# ENOSF1 – L-fuconate dehydratase in Macaca fascicularis

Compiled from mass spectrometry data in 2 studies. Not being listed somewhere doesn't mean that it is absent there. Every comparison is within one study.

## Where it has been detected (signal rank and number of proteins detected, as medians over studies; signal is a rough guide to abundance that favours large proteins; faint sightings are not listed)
- liver	#710 of 4300 (1 study)
- spinal cord	#1200 of 5200 (1 study)
- cerebral cortex	#2000 of 5300 (1 study)